**CCR4-NOT transcription complex subunit 11 (At5g18420), Arabidopsis thaliana**

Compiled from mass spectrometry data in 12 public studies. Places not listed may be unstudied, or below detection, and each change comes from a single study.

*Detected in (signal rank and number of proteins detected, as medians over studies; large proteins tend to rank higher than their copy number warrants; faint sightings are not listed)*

seedling [rank 2600 of 5300 (4 studies, 1700 to 3600)]
root [rank 3100 of 6600 (3 studies, 380 to 4200)]
whole plant [rank 2800 of 4600 (3 studies, 2600 to 3000)]
leaf [rank 2800 of 4300 (1 study)]

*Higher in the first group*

pNHP1 line vs wild type, in leaves of 28-day-old Arabidopsis thaliana plants: 1.9x (n=3)

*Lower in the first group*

carbon starvation vs control with carbon, in Arabidopsis thaliana Col-0 plants: 2x (n=4)